## Forepaw proteome of 10-week-old collagen VII-hypomorphic (RDEB) mice versus wild type

Whole forepaws from 10-week-old collagen VII-hypomorphic mice were compared with those of age-matched wild-type mice. The hypomorphic mice model recessive dystrophic epidermolysis bullosa. Reduced collagen VII weakens the attachment of the epidermis to the dermis, so the paws blister repeatedly. By this age the paws show advanced fibrosis, with stiffened skin and fused digits.

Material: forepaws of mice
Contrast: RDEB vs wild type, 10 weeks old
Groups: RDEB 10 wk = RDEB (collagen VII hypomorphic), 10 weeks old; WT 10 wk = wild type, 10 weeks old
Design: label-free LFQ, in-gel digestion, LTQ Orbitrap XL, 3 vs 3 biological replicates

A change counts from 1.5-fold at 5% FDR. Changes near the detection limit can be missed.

Of 3151 proteins tested, 69 were higher and 55 lower in “RDEB 10 wk” than in “WT 10 wk”.

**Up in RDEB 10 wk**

| gene | protein id | protein | fold change | same direction in | q |
| --- | --- | --- | --- | --- | --- |
| Serpinb3d | Q6UKZ0 | Serine (Or cysteine) peptidase inhibitor, clade B (Ovalbumin), member 3D | 110x | 3/3 | 0.009 |
| Chi3l1 | Q61362 | Chitinase-3-like protein 1 | 28x | 3/3 | 0.003 |
| Cstdc6 | L7N257 | Cystatin domain containing 6 | 21x | 3/3 | 0.004 |
| P01638 | P01638 | Ig kappa chain V-V region L6 | 20x | 3/3 | 0.03 |
| H2-K1 | P01901 | H-2 class I histocompatibility antigen, K-B alpha chain | 17x | 3/3 | 0.002 |
| Ifi47 | Q61635 | GTP-binding protein | 15x | 3/3 | 0.005 |
| Igkv1-135 | A0A0B4J1H7 | Immunoglobulin kappa variable 1-135 | 14x | 3/3 | 0.03 |
| Gbp2 | Q9Z0E6 | Guanylate-binding protein 2 | 13x | 3/3 | 0.01 |
| Ctss | O70370 | Cathepsin S | 12x | 3/3 | 0.003 |
| Stfa3 | P35173 | Stefin-3 | 11x | 3/3 | 0.01 |
| Cstdc5 | Q497J0 | Cystatin domain containing 5 | 9.3x | 3/3 | 0.01 |
| Il36a | Q9JLA2 | Interleukin-36 alpha | 8.5x | 3/3 | 0.01 |
| Col6a5 | A6H584 | Collagen alpha-5(VI) chain | 7.8x | 3/3 | 0.03 |
| Igkc | P01837 | Immunoglobulin kappa constant | 7.7x | 3/3 | 0.02 |
| Stat1 | P42225 | Signal transducer and activator of transcription 1 | 7.1x | 3/3 | 0.005 |
| H2-D1 | P01899 | H-2 class I histocompatibility antigen, D-B alpha chain | 6.5x | 3/3 | 0.003 |
| Krt16 | Q9Z2K1 | Keratin, type I cytoskeletal 16 | 6.2x | 3/3 | 0.002 |
| Psmb8 | P28063 | Proteasome subunit beta type-8 | 5.7x | 3/3 | 0.03 |
| Tpsb2 | P21845 | Tryptase beta-2 | 5.4x | 3/3 | 0.007 |
| Gpnmb | Q99P91 | Transmembrane glycoprotein NMB | 5.3x | 3/3 | 0.01 |
| Fcer1g | P20491 | High affinity immunoglobulin epsilon receptor subunit gamma | 5.3x | 3/3 | 0.01 |
| Krt6b | Q9Z331 | Keratin, type II cytoskeletal 6B | 5.2x | 3/3 | 0.003 |
| Psmb10 | O35955 | Proteasome subunit beta type-10 | 5.1x | 3/3 | 0.01 |
| Ncf2 | O70145 | Neutrophil cytosol factor 2 | 5x | 3/3 | 0.008 |
| Arg1 | Q61176 | Arginase-1 | 4.7x | 3/3 | 0.009 |
| Bpifb9b | A2AJD1 | BPI fold containing family B, member 9B | 4.6x | 3/3 | 0.04 |
| U2af1 | Q9D883 | Splicing factor U2AF 35 kDa subunit | 4.4x | 3/3 | 0.01 |
| Igkv12-41 | P01635 | Immunoglobulin kappa chain variable 12-41 | 4.3x | 3/3 | 0.04 |
| Serpinb3b | Q9D1Q5 | Serpin B10 | 4.3x | 3/3 | 0.009 |
| Man2a1 | P27046 | Alpha-mannosidase 2 | 4.3x | 3/3 | 0.009 |
| Serpinb3a | G3X9V8 | Serine (or cysteine) peptidase inhibitor, clade B (ovalbumin), member 3A | 4.2x | 3/3 | 0.01 |
| Krt6a | P50446 | Keratin, type II cytoskeletal 6A | 4x | 3/3 | 0.003 |
| Psmb9 | P28076 | Proteasome subunit beta type-9 | 4x | 3/3 | 0.008 |
| Tnc | Q80YX1 | Tenascin | 3.9x | 3/3 | 0.01 |
| Naaa | Q9D7V9 | N-acylethanolamine-hydrolyzing acid amidase | 3.9x | 3/3 | 0.005 |
| Rbp1 | Q00915 | Retinol-binding protein 1 | 3.9x | 3/3 | 0.01 |
| Rptn | P97347 | Repetin | 3.9x | 3/3 | 0.003 |
| Sult1a1 | P52840 | Sulfotransferase 1A1 | 3.8x | 3/3 | 0.04 |
| Gsdmc | Q99NB5 | Gasdermin-C | 3.6x | 3/3 | 0.04 |
| Ctsz | Q9WUU7 | Cathepsin Z | 3.3x | 3/3 | 0.03 |
| Hyi | Q8R1F5 | Putative hydroxypyruvate isomerase | 3x | 2/2 | 0.03 |
| Slc2a1 | P17809 | Solute carrier family 2, facilitated glucose transporter member 1 | 3x | 3/3 | 0.01 |
| H2-Ab1 | P14483 | H-2 class II histocompatibility antigen, A beta chain | 3x | 3/3 | 0.04 |
| Ass1 | P16460 | Argininosuccinate synthase | 3x | 3/3 | 0.04 |
| Myadm | O35682 | Myeloid-associated differentiation marker | 3x | 2/2 | 0.04 |
| Higd1a | Q9JLR9 | HIG1 domain family member 1A, mitochondrial | 2.9x | 3/3 | 0.01 |
| Postn | Q62009 | Periostin | 2.8x | 3/3 | 0.02 |
| Endou | Q3V188 | Uridylate-specific endoribonuclease | 2.8x | 3/3 | 0.03 |
| Rplp1 | P47955 | Large ribosomal subunit protein P1 | 2.7x | 3/3 | 0.01 |
| Rbm8a | Q9CWZ3 | RNA-binding protein 8A | 2.7x | 3/3 | 0.03 |
| Fetub | Q9QXC1 | Fetuin-B | 2.7x | 3/3 | 0.04 |
| Ada | P03958 | Adenosine deaminase | 2.7x | 3/3 | 0.04 |
| Lamp2 | P17047 | Lysosome-associated membrane glycoprotein 2 | 2.6x | 3/3 | 0.04 |
| Lcp1 | Q61233 | Plastin-2 | 2.6x | 3/3 | 0.04 |
| Cpa3 | P15089 | Mast cell carboxypeptidase A | 2.4x | 3/3 | 0.01 |
| Rplp2 | P99027 | Large ribosomal subunit protein P2 | 2.4x | 3/3 | 0.02 |
| Naga | Q9QWR8 | Alpha-N-acetylgalactosaminidase | 2.3x | 3/3 | 0.03 |
| Csta | P56567 | Cystatin-A | 2.2x | 3/3 | 0.03 |
| Myl12a | Q6ZWQ9 | Myosin, light chain 12A, regulatory, non-sarcomeric | 2.2x | 3/3 | 0.03 |
| Lta4h | P24527 | Leukotriene A-4 hydrolase | 2.2x | 3/3 | 0.02 |
| Mfap4 | Q9D1H9 | Microfibril-associated glycoprotein 4 | 2.1x | 3/3 | 0.05 |
| Col12a1 | Q60847 | Collagen alpha-1(XII) chain | 2.1x | 3/3 | 0.02 |
| G6pdx | Q00612 | Glucose-6-phosphate 1-dehydrogenase X | 2x | 3/3 | 0.04 |
| Ptma | P26350 | Prothymosin alpha | 2x | 3/3 | 0.04 |
| Serpinb1a | Q9D154 | Leukocyte elastase inhibitor A | 2x | 3/3 | 0.04 |
| Gsto1 | O09131 | Glutathione S-transferase omega-1 | 1.9x | 3/3 | 0.03 |
| Krt14 | Q61781 | Keratin, type I cytoskeletal 14 | 1.9x | 3/3 | 0.02 |
| Samhd1 | Q60710 | Deoxynucleoside triphosphate triphosphohydrolase SAMHD1 | 1.9x | 3/3 | 0.05 |
| Ftl1 | P29391 | Ferritin light chain 1 | 1.8x | 3/3 | 0.04 |

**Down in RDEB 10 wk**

| gene | accession | protein | fold change | same direction in | q |
| --- | --- | --- | --- | --- | --- |
| Krt2 | Q3TTY5 | Keratin, type II cytoskeletal 2 epidermal | 42x | 3/3 | 0.003 |
| Col7a1 | Q63870 | Collagen alpha-1(VII) chain | 40x | 3/3 | 0.003 |
| Krt9 | Q6RHW0 | Keratin, type I cytoskeletal 9 | 23x | 3/3 | 0.002 |
| Serpinb9 | O08797 | Leukocyte elastase inhibitor | 14x | 2/2 | 0.01 |
| Krt24 | A1L317 | Keratin, type I cytoskeletal 24 | 13x | 3/3 | 0.003 |
| Ampd1 | Q3V1D3 | AMP deaminase 1 | 11x | 3/3 | 0.01 |
| Mybpc2 | Q5XKE0 | Myosin-binding protein C, fast-type | 11x | 3/3 | 0.03 |
| Crym | O54983 | Ketimine reductase mu-crystallin | 9.5x | 3/3 | 0.008 |
| Mybph | P70402 | Myosin-binding protein H | 8.4x | 3/3 | 0.01 |
| Krt28 | A6BLY7 | Keratin, type I cytoskeletal 28 | 7.3x | 3/3 | 0.04 |
| Aamdc | Q8R0P4 | Mth938 domain-containing protein | 5.9x | 3/3 | 0.005 |
| Coch | Q62507 | Cochlin | 5.7x | 3/3 | 0.04 |
| Fhl1 | P97447 | Four and a half LIM domains protein 1 | 5.3x | 3/3 | 0.003 |
| Klhl40 | Q9D783 | Kelch-like protein 40 | 5.2x | 3/3 | 0.009 |
| Loricrin | P18165 | Loricrin | 4.9x | 2/2 | 0.03 |
| Lhpp | Q9D7I5 | Phospholysine phosphohistidine inorganic pyrophosphate phosphatase | 4.8x | 3/3 | 0.003 |
| Hacl1 | Q9QXE0 | 2-hydroxyacyl-CoA lyase 1 | 4.6x | 3/3 | 0.04 |
| Gpt | Q8QZR5 | Alanine aminotransferase 1 | 4.6x | 3/3 | 0.006 |
| Krt15 | Q61414 | Keratin, type I cytoskeletal 15 | 4x | 3/3 | 0.01 |
| Csrp3 | P50462 | Cysteine and glycine-rich protein 3 | 3.7x | 3/3 | 0.04 |
| Fam241b | Q9D882 | Protein FAM241B | 3.5x | 3/3 | 0.01 |
| Phospho1 | Q8R2H9 | Phosphoethanolamine/phosphocholine phosphatase | 3.4x | 3/3 | 0.01 |
| Krtap13-1 | Q8K198 | Keratin-associated protein | 3.4x | 3/3 | 0.04 |
| Hspa2 | P17156 | Heat shock-related 70 kDa protein 2 | 3.3x | 3/3 | 0.05 |
| Dst | Q91ZU6 | Dystonin | 3.2x | 3/3 | 0.003 |
| Trim72 | Q1XH17 | Tripartite motif-containing protein 72 | 3.2x | 3/3 | 0.04 |
| Krt75 | Q8BGZ7 | Keratin, type II cytoskeletal 75 | 3.2x | 3/3 | 0.01 |
| Klhl41 | A2AUC9 | Kelch-like protein 41 | 3.2x | 3/3 | 0.01 |
| Ctnnbip1 | Q9JJN6 | Beta-catenin-interacting protein 1 | 3x | 3/3 | 0.03 |
| Tnnt1 | O88346 | Troponin T, slow skeletal muscle | 3x | 3/3 | 0.03 |
| Kplce | G5E8Z3 | KPRP N-terminal and LCE C-terminal like protein | 3x | 3/3 | 0.04 |
| Cand2 | Q6ZQ73 | Cullin-associated NEDD8-dissociated protein 2 | 2.9x | 3/3 | 0.04 |
| Rtn2 | O70622 | Reticulon-2 | 2.9x | 3/3 | 0.02 |
| Ndufa2 | Q9CQ75 | NADH dehydrogenase [ubiquinone] 1 alpha subcomplex subunit 2 | 2.8x | 3/3 | 0.01 |
| Pfkm | P47857 | ATP-dependent 6-phosphofructokinase, muscle type | 2.8x | 3/3 | 0.04 |
| Clec3b | P43025 | Tetranectin | 2.7x | 3/3 | 0.03 |
| Echdc1 | Q9D9V3 | Ethylmalonyl-CoA decarboxylase | 2.7x | 3/3 | 0.01 |
| Eno3 | P21550 | Beta-enolase | 2.6x | 3/3 | 0.03 |
| Cox6c | Q9CPQ1 | Cytochrome c oxidase subunit 6C | 2.5x | 3/3 | 0.04 |
| Cryab | P23927 | Alpha-crystallin B chain | 2.5x | 3/3 | 0.03 |
| Cdsn | Q7TPC1 | Corneodesmosin | 2.5x | 3/3 | 0.04 |
| Myl2 | P51667 | Myosin regulatory light chain 2, ventricular/cardiac muscle isoform | 2.4x | 3/3 | 0.04 |
| Flnc | Q8VHX6 | Filamin-C | 2.4x | 3/3 | 0.04 |
| Aldh7a1 | Q9DBF1 | Alpha-aminoadipic semialdehyde dehydrogenase | 2.4x | 3/3 | 0.03 |
| Des | P31001 | Desmin | 2.4x | 3/3 | 0.04 |
| Palld | Q9ET54 | Palladin | 2.3x | 3/3 | 0.03 |
| Dmd | P11531 | Dystrophin | 2.2x | 3/3 | 0.04 |
| Cyp4f39 | Q8BGU0 | Cytochrome P450, family 4, subfamily f, polypeptide 39 | 2.2x | 3/3 | 0.04 |
| Ptgis | O35074 | Prostacyclin synthase | 2.2x | 3/3 | 0.03 |
| Fkbp1a | P26883 | Peptidyl-prolyl cis-trans isomerase FKBP1A | 2.1x | 3/3 | 0.04 |
| Hsd17b7 | O88736 | 3-keto-steroid reductase/17-beta-hydroxysteroid dehydrogenase 7 | 2x | 3/3 | 0.04 |
| Serpinf1 | P97298 | Pigment epithelium-derived factor | 2x | 3/3 | 0.04 |
| Eps8l1 | Q8R5F8 | Epidermal growth factor receptor kinase substrate 8-like protein 1 | 2x | 3/3 | 0.05 |
| Comp | Q9R0G6 | Cartilage oligomeric matrix protein | 1.9x | 3/3 | 0.04 |
| Cox4i1 | P19783 | Cytochrome c oxidase subunit 4 isoform 1, mitochondrial | 1.8x | 3/3 | 0.05 |

Interferon-driven and antigen-presentation proteins are higher in the hypomorphic paws, including STAT1, guanylate-binding protein 2, Ifi47, the immunoproteasome subunits Psmb8 and Psmb10, and MHC class I H-2K and H-2D, together with immunoglobulin chains and interleukin-36 alpha. The palmar epidermal keratins 9 and 2 are much lower, and the wound keratins 16 and 6B higher. Several fast skeletal muscle proteins are lower, such as myosin-binding proteins C and H, AMP deaminase 1 and Klhl40/41, which may reflect tissue remodelling in deformed paws or differences in dissected muscle content.